Title: Proteome of Trim2/Trim3 double-knockout versus wild-type mouse embryonic stem cell-derived neurons

Mouse embryonic stem cells, either wild type or lacking both Trim2 and Trim3, were differentiated into neurons and their soluble proteomes were compared. TRIM2 and TRIM3 are closely related TRIM-NHL E3 ubiquitin ligases. TRIM2 is highly expressed in neurons, especially Purkinje cells, and contributes to neuronal development and homeostasis. The knockout group combines two independently derived clones.

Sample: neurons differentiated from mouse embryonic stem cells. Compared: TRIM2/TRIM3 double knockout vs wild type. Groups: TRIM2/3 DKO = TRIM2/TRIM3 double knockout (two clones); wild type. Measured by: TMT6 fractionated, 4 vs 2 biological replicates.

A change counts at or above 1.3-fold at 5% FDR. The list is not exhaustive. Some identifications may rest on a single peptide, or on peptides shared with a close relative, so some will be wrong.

Of 7980 proteins compared, none was higher and 1 lower in “TRIM2/3 DKO” than in “wild type”.

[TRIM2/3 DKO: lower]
Trim3 [Q3TDT0]: 3.6x, 4/4 agree.

Trim3 is the one protein that passes the test as lower, as expected from the knockout. Trim2 itself shows only a modest decrease that is not significant, possibly because residual or truncated products are still detected. The four knockout replicates come from two clones, so they are repeats from fewer independent lines than the count suggests.